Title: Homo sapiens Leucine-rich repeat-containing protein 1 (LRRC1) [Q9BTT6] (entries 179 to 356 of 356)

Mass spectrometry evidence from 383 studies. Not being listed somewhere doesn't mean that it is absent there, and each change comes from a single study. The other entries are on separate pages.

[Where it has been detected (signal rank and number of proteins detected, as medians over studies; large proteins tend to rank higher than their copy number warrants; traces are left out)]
• tumor  rank 4000 of 6200 (1 study)
• MEL202 R625G-DEG cells  rank 4500 of 7900 (1 study)
• PC-3 cells  rank 4600 of 8300 (2 studies, 4500 to 4800)
• 1321N1 cells  rank 5300 of 11000 (1 study)
• DKFZ-BT66 cells  rank 3900 of 5700 (1 study)
• TT cells  rank 4600 of 8100 (1 study)
• breast  rank 4400 of 7300 (1 study)
• OPM-2 cells  rank 4600 of 8100 (1 study)
• GAMG cells  rank 4200 of 6600 (1 study)
• NCI-H2030 cells  rank 4100 of 6200 (1 study)
• COR-L24 cells  rank 4800 of 8500 (1 study)
• SW620 cells  rank 4600 of 7900 (1 study)
• exocrine pancreas parenchyma  rank 4000 of 5900 (1 study)
• pancreatic islets  rank 4400 of 6900 (1 study)
• dermal microvascular endothelial cells  rank 4200 of 6500 (1 study)
• liver metastasis  rank 4500 of 7000 (1 study)
• U2OS cells  rank 4600 of 7400 (7 studies, 3000 to 5600)
• glioma stem cells  rank 5000 of 8500 (2 studies, 4500 to 5400)
• OV81.2 cells  rank 4600 of 7200 (1 study)
• NCI-H929 cells  rank 5000 of 8500 (1 study)
• kidney tubular epithelial cells  rank 5300 of 9200 (1 study)
• MM.1S cells  rank 5000 of 8300 (1 study)
• HT-1080 cells  rank 5000 of 8200 (1 study)
• BT-549 cells  rank 4600 of 7000 (1 study)
• ovarian tumor  rank 4800 of 7300 (3 studies, 3400 to 5100)
• HMC3 cells  rank 5000 of 8100 (2 studies, 4900 to 5200)
• endothelial colony forming cells  rank 5100 of 8300 (1 study)
• LM2 cells  rank 4900 of 7400 (1 study)
• PANC-1 cells  rank 5200 of 8400 (1 study)
• SEM cells  rank 5200 of 8100 (1 study)
• Jurkat cells  rank 5000 of 7500 (5 studies, 2800 to 5400)
• LPS141 cells  rank 5300 of 8200 (1 study)
• osteoblasts  rank 4900 of 7100 (1 study)
• Flp-In T-REx 293 cells  rank 5300 of 8300 (1 study)
• embryoid bodies  rank 5700 of 9500 (1 study)
• liver endothelial cells  rank 5400 of 8400 (1 study)
• U937 cells  rank 5100 of 7300 (1 study)
• A-498 cells  rank 5100 of 7400 (1 study)
• SH-SY5Y cells  rank 5700 of 9200 (2 studies, 5600 to 5900)
• foreskin fibroblasts  rank 5800 of 9000 (1 study)
• LP-1 cells  rank 5600 of 8100 (1 study)
• head and neck squamous cell carcinoma tumor  rank 6000 of 9200 (1 study)
• SK-MEL-28 cells  rank 6700 of 11000 (1 study)
• HUVEC  rank 6100 of 8900 (2 studies, 5900 to 6300)

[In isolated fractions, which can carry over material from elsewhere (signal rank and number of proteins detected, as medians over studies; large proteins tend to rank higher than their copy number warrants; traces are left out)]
• ARPE-19 cells, early endosomes  rank 370 of 2600 (1 study)
• Caco-2 cells, membranes  rank 380 of 2600 (1 study)
• HCT116 cells, membranes  rank 510 of 3800 (1 study)
• SK-N-AS cells, plasma membrane  rank 580 of 4400 (1 study)
• LAPC-4 cells, extracellular vesicles  rank 780 of 5600 (1 study)
• HEK293T cells, extracellular vesicles  rank 690 of 4200 (1 study)
• PNT2 cells, membranes  rank 720 of 3000 (1 study)
• NLF cells, plasma membrane  rank 880 of 4300 (1 study)
• HEK293 cells, mitochondria  rank 950 of 4900 (4 studies, 520 to 1300)
• lung adenocarcinoma cell lines, membranes  rank 640 of 2200 (1 study)
• ARPE-19 cells, late endosomes  rank 700 of 2400 (1 study)
• retinal pigment epithelium, mitochondria-enriched fraction  rank 1100 of 4100 (1 study)
• HCT116 cells, nucleus  rank 1200 of 4700 (1 study)
• A549 cells, late endosomes (Homo sapiens with Influenza A virus)  rank 2100 of 7200 (1 study)

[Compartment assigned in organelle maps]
• plasma membrane (UniProt gives cytoplasm and membrane)  U2OS cells, HEK293 cells, CFBE41o- cells, A549 cells

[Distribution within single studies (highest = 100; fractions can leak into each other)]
• endometrium cancer cell lines 100, stomach cancer cell lines 97, breast cancer cell lines 96, upper aerodigestive tract cancer cell lines 89, down to pleura cancer cell lines 24
• HCC1954 cells 100, HCC70 cells 95, LCC2 cells 93, SK-BR-3 cells 82, down to BT-549 cells 45
• HT-29 cells 100, induced pluripotent stem cells 53, RKO cells 52
• Kasumi-2 cells 100, 697 cells 93, COG-LL-402h cells 92, Jurkat cells 91, down to Kasumi-10 cells 26
• KYSE-270 cells 100, SU.86.86 cells 53, COR-L24 cells 25, TT cells 24
• Caco-2 cells membranes 100, PNT2 cells membranes 45, SK-BR-3 cells membranes 26
• induced pluripotent stem cells 100, iPSC-derived endothelial cells 10
• CAL-33 cells 100, Jurkat cells 49, HEK293T cells 42, SK-N-AS cells 26
• HCT116 cells 100, U2OS cells 71, HEK293T cells 61, RPE1 cells 40
• HuH-6 cells 100, Hep3B cells 74, HepG2 cells 64, SNU-182 cells 63, down to HLE cells 12
• A431 cells 100, MCF7 cells 51, NCI-H2030 cells 20, LPS141 cells 20, down to SK-MEL-147 cells 7
• Panc 10.05 cells 100, AsPC-1 cells 87, HPAC cells 59, SW1990 cells 10, down to PANC-1 cells 7
• HepG2 cells 100, MCF7 cells 60, RKO cells 44, LNCaP cells 42, down to K562 cells 8
• Huh-6 cells 100, Hep3B cells 74, HepG2 cells 64, SNU-182 cells 62, down to PH5CH-LTm cells 12
• GIN8 cells membranes 100, GIN28 cells membranes 92, GIN31 cells membranes 91, astrocytes membranes 45
• CaOV3 cells 100, NIH:OVCAR-3 cells 54, JHOC-5 cells 43, OVSAHO cells 37, down to SK-OV-3 cells 14
• fractions of HEK293T cells: microsomes 100, whole 80, REEP5-positive ER membrane vesicles 31
• fractions of MDA-MB-231 cells: blebbisomes 100, motile vesicles 95, small extracellular vesicles 49, large extracellular vesicles 39

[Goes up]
• differentiated epithelial cells of human colon organoids grown in vitro vs stem cells of human colon organoids grown in vitro | differentiated cells vs stem cells | 1.7-fold (n=3)
• cultured human cancer cells carrying mutant p53 R273H | p62 knockdown vs control shRNA | 1.9-fold (n=2)
• cultured human cancer cells carrying mutant p53 R273H | p53 and p62 double knockdown vs control shRNA | 1.7-fold (n=2)
• embryoid bodies differentiated from human HS980 embryonic stem cells vs human HS980 embryonic stem cells | embryoid body differentiation vs undifferentiated stem cells | 2-fold (n=3)
• human HEK293 cells | MRPS27 knockout vs wild type | 1.6-fold (n=4)
• human HEK293 cells | MRPS31 knockout vs wild type | 1.9-fold (n=4)
• extracellular vesicles from human HEK-293T cells | TSPAN2 overexpression vs CD63 overexpression | 1.8-fold (n=3)
• human HT-29 colorectal adenocarcinoma cells | 50 µM mitragynine (24 h) vs DMSO vehicle | 1.8-fold (n=5)
• proliferative early-passage human IMR90 lung fibroblasts | serum starvation (0.01% FBS, 1 day) vs complete medium | 1.7-fold (n=3)
• induced hepatocytes differentiated from human iPSCs in culture vs human induced pluripotent stem cells | induced hepatocytes vs iPSCs, both control | 6.5-fold (n=5)
• human induced pluripotent stem cells 201B7 vs human dermal fibroblasts HDF1388 in culture | iPSC 201B7 vs parental dermal fibroblasts | 12-fold (n=3)
• human induced pluripotent stem cells differentiated into keratinocytes in culture | day 17 of differentiation vs day 0 | 5.2-fold (n=5)
• human Ff-I01 iPSCs differentiated into hepatocyte-like cells in 2D culture | day 9 of differentiation vs day 0 iPSCs | 2-fold (n=3)
• human Ff-I01 iPSCs differentiated into hepatocyte-like cells in 2D culture | day 11 of differentiation vs day 0 iPSCs | 4.9-fold (n=3)
• human Ff-I01 iPSCs differentiated into hepatocyte-like cells in 2D culture | day 13 of differentiation vs day 0 iPSCs | 7.7-fold (n=3)
• human Ff-I01 iPSCs differentiated into hepatocyte-like cells in 2D culture | day 17 of differentiation vs day 0 iPSCs | 6.8-fold (n=2)
• human Ff-I01 iPSCs differentiated into hepatocyte-like cells in 2D culture | day 21 of differentiation vs day 0 iPSCs | 5.4-fold (n=3)
• human jejunal enteroids derived from adult stem cells | apical-out suspension culture vs Matrigel culture, both in differentiation medium for 6 days | 1.8-fold (n=4)
• liver tissue from patients with hepatocellular carcinoma | hepatocellular carcinoma tumor vs adjacent non-tumor tissue | 6.1-fold (n=124)
• human MCF-7 breast cancer cells FACS-sorted from 3D spheroids | co-culture with neural progenitor cells vs spheroids alone | 1.5-fold (n=4)
• primary human myotubes differentiated in culture from skeletal muscle myoblasts in serum-free medium | day 10 vs day 1 of differentiation, without IGF1 | 2.8-fold (n=4)
• human OCI-Ly18 diffuse large B cell lymphoma cells | EZH2 inhibitor vs DMSO | 2.1-fold (n=4)
• human OCI-Ly7 diffuse large B cell lymphoma cells | EZH2 inhibitor vs DMSO | 1.7-fold (n=4)
• human PANC-1 pancreatic cancer cells | RMC-7977 (168 h) vs DMSO | 1.6-fold (n=3)
• human PaTu-8902 pancreatic cancer cells | 500 nM brequinar (7 days) vs DMSO | 1.5-fold (n=3)
• human PaTu-8902 pancreatic cancer cells | 5 uM brequinar (7 days) vs DMSO | 1.7-fold (n=3)
• human PC-3 prostate cancer cells | long-term zinc treatment vs untreated | 1.9-fold (n=3)
• human ReNcell neural stem cells differentiated into neurons | day 3 vs day 0 of neuronal induction, 2D culture | 1.5-fold (n=2)
• human ReNcell neural stem cells differentiated into neurons | day 8 vs day 0 of neuronal induction, 2D culture | 1.4-fold (n=2)
• human ReNcell neural stem cells differentiated into neurons | day 3 vs day 0 of neuronal induction, 3D culture | 1.5-fold (n=2)
• human ReNcell neural stem cells differentiated into neurons | day 8 vs day 0 of neuronal induction, 3D culture | 1.5-fold (n=2)
• human ReNcell neural stem cells differentiated into neurons | day 18 vs day 0 of neuronal induction, 3D culture | 1.6-fold (n=2)
• human SH-SY5Y neuroblastoma cells | differentiation for 10 days vs undifferentiated, wild type | quantified only in WT differentiated 10 (n=3)
• human SW1222 colorectal cancer cells | hypoxia vs normoxia, both at pH 6.4 | 1.6-fold (n=3)
• human SW1222 colorectal cancer cells | acidic pH 6.4 vs pH 7.4, both in hypoxia | 1.7-fold (n=3)
• human naive pluripotent stem cells differentiated in 2D culture toward trophectoderm | 2% DMSO vs N2B27 medium without DMSO | 2.1-fold
• human U251 glioblastoma cells under continuous temozolomide treatment | temozolomide for 10 days vs untreated | 1.5-fold (n=5)
• human U-2 OS osteosarcoma cells | CPSF6 knockdown vs non-silencing control, both at 39 °C | 1.6-fold (n=4)
• human U937 promonocytic cells | DON vs untreated | 1.4-fold (n=3)

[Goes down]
• human 22Rv1 prostate cancer cells vs human RWPE-1 benign prostate epithelial cells | 22Rv1 prostate cancer cells vs benign RWPE-1 cells, both in MEM | 1.5-fold (n=3)
• colorectal adenocarcinoma tissue of colorectal cancer patients vs colonic mucosa of colorectal cancer patients | colorectal adenocarcinoma vs matched benign colonic mucosa | 2.3-fold (n=15)
• human HCT116 cells | indisulam (24 h) vs DMSO | 1.6-fold (n=6)
• extracellular vesicles from human HEK-293T cells | TSPAN3 overexpression vs CD63 overexpression | 1.9-fold (n=3)
• hepatic progenitor cells (day 9 of differentiation) derived from human embryonic stem cells | HNF4A DNA-binding domain deletion vs wild type, at day 9 | 1.8-fold (n=4)
• proliferative early-passage human IMR90 lung fibroblasts | DMAG-17 (3 days) vs untreated | 1.6-fold (n=3)
• H9 human embryonic stem cells differentiating into induced neurons by NGN2 induction | day 6 vs day 0 of neuronal differentiation | 1.5-fold (n=2)
• H9 human embryonic stem cells differentiating into induced neurons by NGN2 induction | day 8 vs day 0 of neuronal differentiation | 1.6-fold (n=2)
• H9 human embryonic stem cells differentiating into induced neurons by NGN2 induction | day 10 vs day 0 of neuronal differentiation | 1.7-fold (n=2)
• H9 human embryonic stem cells differentiating into induced neurons by NGN2 induction | day 12 vs day 0 of neuronal differentiation | 1.7-fold (n=2)
• human iPSC-derived cells carrying doxycycline-inducible NGN2, cultured feeder-free | day 7 of neuronal induction vs undifferentiated iPSCs | quantified only in iPSC (n=3)
• human iPSC-derived cells carrying doxycycline-inducible NGN2, cultured feeder-free | day 14 of neuronal induction vs undifferentiated iPSCs | 5.5-fold (n=3)
• human iPSC-derived endothelial cells vs human induced pluripotent stem cells | iPSC-derived endothelial cells (day 21) vs undifferentiated iPSCs | 9.2-fold (n=3)
• human induced pluripotent stem cells differentiated into keratinocytes in culture | passage 0 vs day 17 of differentiation | 2.6-fold (n=5)
• human KOLF2.1J iPSCs differentiated into neurons in culture | day 3 of neuronal differentiation vs undifferentiated iPSCs | 1.6-fold (n=5)
• human KOLF2.1J iPSCs differentiated into neurons in culture | day 14 of neuronal differentiation vs undifferentiated iPSCs | 9.8-fold (n=5)
• human Ff-I01 iPSCs differentiated into hepatocyte-like cells in 2D culture | day 4 of differentiation vs day 0 iPSCs | 1.5-fold (n=2)
• human JMSU1 bladder cancer cells | erdafitinib-resistant vs parental | 2.6-fold (n=3)
• membrane proteins from human lung adenocarcinoma cell lines | CL1-5 cell line vs CL1-0 cell line | 3.5-fold (n=3)
• human PANC-1 pancreatic carcinoma cells | vvDD-IL15 vaccinia virus infection vs mock | 1.6-fold (n=4)
• human PANC-1 pancreatic carcinoma cells | vvDD-IL2 vaccinia virus infection vs mock | 1.5-fold (n=4)
• human RPE1 cells arrested in G1 with palbociclib | palbociclib alone (enlarged) vs palbociclib plus Torin1 for 6 days | 1.4-fold (n=3)
• human RPE1 cells arrested in G1 with palbociclib | enlarged cells vs contact-inhibited cells, both in palbociclib for 6 days | 1.6-fold (n=3)
• human SK-MEL-2 melanoma cells | CDS2 knockout vs control sgRNA | 1.7-fold (n=4)
• intact dorsal forebrain-enriched telencephalic organoids grown from human H9 embryonic stem cells | day 90 vs day 60 | 1.6-fold (n=3)
• human U251 glioblastoma cells | 10 µM ALGERNON (72 h) vs untreated | 1.5-fold (n=3)
• human U-2 OS osteosarcoma cells | 32 °C vs 37 °C in CPSF6 knockdown cells | 1.6-fold (n=4)

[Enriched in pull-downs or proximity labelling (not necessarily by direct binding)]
• anti-FLAG pull-downs from human 293FT cells | FLAG-SPSB1 pull-down vs empty vector pull-down | quantified only in SPSB1 bait (n=4)
• anti-FLAG pull-downs from mitochondria isolated from human Flp-In T-REx 293 cells | FLAG-Lpg1625 pull-down vs wild-type control pull-down | quantified only in FLAG-Lpg1625 (n=3, technical repeats)
• BirA*-FLAG bait BioID streptavidin pull-downs from human Flp-In T-REx 293 cells | Kir2.1 wild-type BioID vs transmembrane control BioID | quantified only in Kir2.1 WT (n=3)
• streptavidin pull-downs from human Flp-In T-REx HEK293 cells expressing BirA* fusion proteins, treated with tetracycline and biotin | EPHB6-BirA*-FLAG pull-down vs YFP-BirA*-FLAG control | 24-fold (n=3)
• streptavidin pull-downs of miniTurbo proximity labelling in human Flp-In T-REx 293 cells | LYN-miniTurbo pull-down vs GFP-miniTurbo, both DMSO | 3.9-fold (n=3)
• anti-FLAG pull-downs from human HEK293T cells | FLAG-SCRIB pull-down vs control pull-down | 19-fold (n=9)
• anti-FLAG pull-downs from human HEK293T cells | PPP1CA-FLAG pull-down (non-targeting siRNA) vs empty FLAG vector | quantified only in PPP1CA siCTRL (n=3)
• anti-FLAG pull-downs from human HEK293T cells | PPP1CA-FLAG pull-down (URI1 siRNA) vs empty FLAG vector | quantified only in PPP1CA siURI1 (n=3)
• acyl-biotin exchange pull-downs from human HEK293T cells | with hydroxylamine vs without hydroxylamine | quantified only in with hydroxylamine (n=2)
• anti-FLAG pull-downs from human HEK293T cells | FLAG-USP19 pull-down vs FLAG-MXRA8 pull-down | 4.6-fold (n=4)
• streptavidin pull-downs from human HEK293 T-REx cells expressing BirA*-FLAG fusions, induced with tetracycline and treated with biotin | EPHA2-BirA*-FLAG BioID vs YFP-BirA*-FLAG control | 19-fold (n=3)
• anti-HA pull-downs from human SH-SY5Y cells stably expressing HA-FLAG-tagged proteins | HA-FLAG-CCNF pull-down vs HA-FLAG-TBC1D7 pull-down | quantified only in CCNF bait (n=3)

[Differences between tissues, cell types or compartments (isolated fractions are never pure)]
• conditioned medium of human DiFi colorectal cancer cells | supermeres vs extracellular vesicle pellet, 2D culture | quantified only in EV pellet 2D (n=3)
• conditioned medium of human DiFi colorectal cancer cells grown in a 3D hollow-fiber bioreactor | heavy EVs vs small EVs | 10-fold lower (n=4)
• conditioned medium of human DiFi colorectal cancer cells grown in a 3D hollow-fiber bioreactor | non-vesicular fraction vs small EVs | quantified only in Small EVs (n=4)
• Homo sapiens | immortalized HCMEC/D3 cells vs primary HBMVEC | 2-fold higher (n=3)
• Homo sapiens | HepG2 cells vs PH5CH hepatocytes | 2-fold higher (n=3)
• Homo sapiens | HLE cells vs PH5CH hepatocytes | 2.3-fold lower (n=3)
• Homo sapiens | HT-29 cells vs iPSCs | 1.9-fold higher (n=3)
• extracellular vesicles from conditioned medium of human Jurkat cells | 30,000 g pellet vs 10,000 g pellet | 2.2-fold higher (n=3)
• Homo sapiens | KURAMOCHI vs CAOV3 cells | 3.9-fold lower (n=6)
• extracellular vesicles from human MDA-MB-231 breast cancer cells | MoVes vs small EVs | 2-fold higher (n=3)
• human neural stem cells | nucleus vs cytosol | 1.8-fold higher (n=4)
• human SW480 colorectal cancer cells | small extracellular vesicles vs cell lysate | quantified only in SW480 sEV (n=3)
• human SW480 colorectal cancer cells | large extracellular vesicles vs cell lysate | quantified only in SW480 lEV (n=3)
• human SW620 colorectal cancer cells | small extracellular vesicles vs cell lysate | quantified only in SW620 sEV (n=3)
• human SW620 colorectal cancer cells | large extracellular vesicles vs cell lysate | quantified only in SW620 lEV (n=3)

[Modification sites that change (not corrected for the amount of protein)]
• K19 acetylation (Q9BTT6): human HAP1 cells | HDAC3 knockout with catalytically inactive HDAC3 vs wild type | 1.4-fold lower (n=3)
• S456 phosphorylation (Q9BTT6): human DLD-1 cells | 10% serum (10 min) vs untreated | 1.5-fold higher (n=4)
• S456 phosphorylation (Q9BTT6): human HCT116 cells | Salmonella infection (30 min) vs uninfected | 4.1-fold higher (n=3)
• S456 phosphorylation (Q9BTT6): human HCT116 cells | Salmonella infection (2 h) vs uninfected | 2-fold higher (n=3)
• S456 phosphorylation (Q9BTT6): human HCT116 cells | Salmonella infection for 2 h vs 30 min | 2-fold lower (n=3)
• T474 phosphorylation (Q9BTT6): human D425 medulloblastoma cells | Prostetin (250 nM, 1 h) vs DMSO, both stimulated with bFGF | 1.6-fold lower (n=3)
• T480 phosphorylation (Q9BTT6): human BL-2 Burkitt lymphoma cells | 30 min anti-IgM stimulation vs unstimulated, both with DMSO solvent | 1.6-fold higher (n=2)
• T480 phosphorylation (Q9BTT6): human RPE-1 retinal pigment epithelial cells | DYRK1A(WT)-SFB overexpression vs parental | 1.7-fold lower (n=4)